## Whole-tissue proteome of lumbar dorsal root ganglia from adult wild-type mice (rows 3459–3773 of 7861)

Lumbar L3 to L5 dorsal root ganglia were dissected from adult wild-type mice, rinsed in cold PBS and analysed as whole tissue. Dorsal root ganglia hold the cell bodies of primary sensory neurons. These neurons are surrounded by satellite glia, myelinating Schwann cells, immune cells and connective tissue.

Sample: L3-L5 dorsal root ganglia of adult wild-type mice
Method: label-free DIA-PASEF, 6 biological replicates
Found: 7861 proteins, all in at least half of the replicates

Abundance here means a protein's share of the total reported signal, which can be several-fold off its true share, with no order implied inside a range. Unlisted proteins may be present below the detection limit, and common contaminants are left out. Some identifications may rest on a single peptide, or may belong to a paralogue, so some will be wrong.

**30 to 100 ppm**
Gene,Accession
Abca3,Q8R420
Abcb6,Q9DC29
Abcb8,Q9CXJ4
Abcf3,Q8K268
Abi2,P62484
Acp2,P24638
Acp6,Q8BP40
Adprs,Q8CG72
Agap1,Q8BXK8
Aida,Q8C4Q6
Akap2,Akap2
Akr1b8,P45377
Akt3,Q9WUA6
Amdhd2,Q8JZV7
Ankrd13d,Q6PD24
Ano8,Q6PB70
Arhgef10,Q8C033
Arhgef12,Q8R4H2
Arl2bp,Q9D385
Armc8,Q9DBR3
Arpp19/Ensa,P56212
Ascc1,Q9D8Z1
Aspscr1,Q8VBT9
Atp2c1,Q80XR2
Atp8a2,P98200
Bid,P70444
Bola2,Q8BGS2
Bpgm,P15327
Camlg,P49070
Caskin2,Q8VHK1
Cbr4,Q91VT4
Cbwd1,Cbwd1
Ccdc91,Q9D8L5
Ccny,Q8BGU5
Cdh11,P55288
Celf6,Q7TN33
Chat,Q03059
Chchd2,Q9D1L0
Clip1,Q922J3
Clstn1,Q9EPL2
Cntn2,Q61330
Cntnap2,Q9CPW0
Colgalt2,Q6NVG7
Commd1,Q8K4M5
Comp/Thbs4,Q9R0G6
Cox20,Q9D7J4
Creb1,Q01147
Cryzl2,Q3UNZ8
Cstf3,Q99LI7
Cyp2j6,O54750
Dab2ip,Q3UHC7
Dap3,Q9ER88
Dcaf8,Q8N7N5
Dhps,Q3TXU5
Dipk1b,Q99ML4
Dmac2l,Q9CRA7
Dmwd,Q08274
Dnajb12,Q9QYI4
Dnajc16,Q80TN4
Dop1b,Q3UHQ6
Dpm3,Q9D1Q4
Dpp4,P28843
Drap1,Q9D6N5
Ecsit,Q9QZH6
Efl1,Q8C0D5
Eif2ak4,Q9QZ05
Eif5a2,Q8BGY2
Elp3,Q9CZX0
Emilin1,Q99K41
Eml4,Q3UMY5
Enoph1,Q8BGB7
Enpep,P16406
Enpp4,Q8BTJ4
Epb41l1,Q9Z2H5
Erap1,Q9EQH2
Erc1,Q99MI1
Ergic2,Q9CR89
Fahd1,Q8R0F8
Fam114a1,Q9D281
Fam162a,Q9D6U8
Fam177a1,Q8BR63
Fcgrt,Q61559
Fgf12,P61329
Fuca1,Q99LJ1
Gadd45gip1,Q9CR59
Galnt2,Q6PB93
Gatb,Q99JT1
Get1,Q8K0D7
Gfpt1,P47856
Gga1,Q8R0H9
Glce,Q9EPS3
Glyr1,Q922P9
Gnb5,P62881
Golm2,Q6P2L7
Gpcpd1,Q8C0L9
Gpr37l1,Q99JG2
Gramd1b,Q80TI0
Gstt2,Q61133
Gulp1,Q8K2A1
Hccs,P53702
Hgsnat,Q3UDW8
Hip1r,Q9JKY5
Hmbox1,Q8BJA3
Htatip2,Q9Z2G9
Htra1,Q9R118
Igfbp7,Q61581
Ilvbl,Q8BU33
Inpp5f,Q8CDA1
Ints1,Q6P4S8
Itpka,Q8R071
Itsn2,Q9Z0R6
Katnal1,Q8K0T4
Kbtbd11,Q8BNW9
Kbtbd3,Q8BHI4
Kcna2,P63141
Kiaa0319,Q5SZV5
Kiaa2013,Q91X21
Kif3b,Q61771
Kifbp,Q6ZPU9
Lamc3,Q9R0B6
Lamtor5,Q9D1L9
Larp4b,Q6A0A2
Larp7,Q05CL8
Lemd2,Q6DVA0
Lgals3bp,Q07797
Lifr,P42703
Lipt2,Q9D009
Lpin1,Q91ZP3
Lrch3,Q8BVU0
Lrrc8a,Q80WG5
Lss,Q8BLN5
Ltf,P08071
Luzp1,Q8R4U7
Lyrm4,Q8K215
Man1a2,P39098
Man1b1,A2AJ15
Maob,Q8BW75
Mark2,Q05512
Mblac2,Q8BL86
Mcrip1,Q3UGS4
Mest,Q07646
Mlf2,Q99KX1
Mlst8,Q9DCJ1
Mmab,Q9D273
Mms19,Q9D071
Mon2,Q80TL7
Mospd2,Q9CWP6
Mrpl15,Q9CPR5
Mrpl21,Q9D1N9
Mrpl23,O35972
Mrpl32,Q9DCI9
Mrpl39,Q9JKF7
Mrpl41,Q9CQN7
Mrps10,Q80ZK0
Mrps16,Q9CPX7
Mrps9,Q9D7N3
Msto1,Q2YDW2
Mul1,Q8VCM5
Mvb12a,Q78HU3
Mycbp2,Q7TPH6
Naalad2,Q9CZR2
Nck1,Q99M51
Ncoa7,Q6DFV7
Nfkb1,P25799
Ngly1,Q9JI78
Ngp,O08692
Nlrx1,Q3TL44
Nr2f2,P43135
Nrbp1,Q99J45
Nrm,Q8VC65
Nt5c2,Q3V1L4
Nudt12,Q9DCN1
Nudt4,Q8R2U6
Nudt7,Q99P30
Numb,Q9QZS3
Nup210,Q9QY81
Olfml3,Q8BK62
Os9,Q8K2C7
Osbpl10/Osbpl11,S4R1M9
Osbpl8,B9EJ86
Oscp1,Q8BHW2
Osmr,O70458
Oxa1l,Q8BGA9
P2rx3,Q3UR32
P4htm,Q8BG58
Pacs2,Q3V3Q7
Paqr4,Q9JJE4
Pbdc1,Q9D0B6
Pcbd2,Q9CZL5
Pdcl,Q9DBX2
Pdlim1,O70400
Pelo,Q80X73
Pelp1,Q9DBD5
Pgm2,Q7TSV4
Pik3r4,Q8VD65
Pla2g15,Q8VEB4
Plekha7,Q3UIL6
Plvap,Q91VC4
Pml,Q60953
Pnn,O35691
Poldip2,Q91VA6
Polr2b,Q8CFI7
Polr2e,Q80UW8
Ppfia2,Q8BSS9
Ppm1e,Q80TL0
Ppp1r21,Q3TDD9
Ppp1r9b,Q6R891
Ppp6r3,Q922D4
Prcp,Q7TMR0
Prkab1,Q9R078
Prkacb,P68181
Psmb10,O35955
Ptges,Q9JM51
Ptpra,P18052
Ptpre,P49446
Pts,Q9R1Z7
Qrich1,Q3UA37
Rab32,Q9CZE3
Rab9b,Q8BHH2
Ralgapb,Q8BQZ4
Rbm15,Q0VBL3
Rbm17,Q8JZX4
Relch,Q148V7
Rem2,Q8VEL9
Resf1,Q5DTW7
Rhot2,Q8JZN7
Romo1,P60603
Rpa1,Q8VEE4
Rpap3,Q9D706
Rprd1b,Q9CSU0
Rps6ka5,Q8C050
Rptor,Q8K4Q0
Rras2,P62071
Rufy1,Q8BIJ7
Scly,Q9JLI6
Scn10a,Q6QIY3
Scn8a,Q9WTU3
Scn9a,Q62205
Sco1,Q5SUC9
Scpep1,Q920A5
Scyl1,Q9EQC5
Seh1l,Q8R2U0
Septin10,Q8C650
Serpine2,Q07235
Sestd1,Q80UK0
Sin3a,Q60520
Slc12a4,Q9JIS8
Slc12a9,Q99MR3
Slc20a2,Q80UP8
Slc25a13,Q9QXX4
Slc30a7,Q9JKN1
Slc35f6,Q8VE96
Slc9a8,Q8R4D1
Slit1,Q80TR4
Smchd1,Q6P5D8
Smoc2,Q8CD91
Snx9,Q91VH2
Sparcl1,P70663
Sptlc1,O35704
Srgap1,Q91Z69
Srpk1/Srpk2,O70551
Srsf9,Q9D0B0
Stam2,O88811
Stat5a/Stat5b,P42230
Strbp,Q91WM1
Strn4,P58404
Sts,P50427
Stx5,Q8K1E0
Stx6,Q9JKK1
Stxbp5,Q8K400
Sumo2,P61957
Sybu,Q8BHS8
Syt11,Q9R0N3
Taok1,Q5F2E8
Tapt1,Q4VBD2
Tbc1d10b,Q8BHL3
Tbc1d22a,Q8R5A6
Tbcc,Q8VCN9
Tbcel,Q8C5W3
Tbk1,Q9WUN2
Tex2,Q6ZPJ0
Tgfbr3,O88393
Thumpd3,P97770
Timm9,Q9WV98
Tm9sf1,Q9DBU0
Tmed3,Q78IS1
Tmem115,Q9WUH1
Tmem167a,Q9CR64
Tmem201,A2A8U2
Tmem38a,Q3TMP8
Tmem9b,Q9JJR8
Tnfaip8l1,Q8K288
Trappc1,Q5NCF2
Trappc12,Q8K2L8
Trim44,Q9QXA7
Trio,Q0KL02
Trmt10c,Q3UFY8
Ube2f,Q9CY34
Ubxn7,Q6P5G6
Usp25,P57080
Usp8,Q80U87
Vamp5,Q9Z2P8
Vkorc1,Q9CRC0
Vkorc1l1,Q6TEK5
Vps13a,Q5H8C4
Vps13c,Q8BX70
Wdr44,Q6NVE8
Wdr45,Q91VM3
Wnk1,P83741
Ythdf3,Q8BYK6
Zfand6,Q9DCH6
Zfr,O88532
Znf326,O88291
Znf512,Q69Z99
Zpr1,Q62384